Cavia porcellus HEBP1 (Uncharacterized protein)

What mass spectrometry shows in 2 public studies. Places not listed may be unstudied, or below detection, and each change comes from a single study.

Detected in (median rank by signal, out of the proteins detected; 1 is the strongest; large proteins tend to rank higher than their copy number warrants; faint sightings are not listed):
  retina — #760 of 6600 (1 study)
  sclera — #770 of 6100 (1 study)
  choroid — #880 of 6700 (1 study)

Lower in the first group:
  left ventricle free wall of guinea pig hearts | aortic constriction plus isoproterenol heart failure vs sham control | 1.3x (n=4)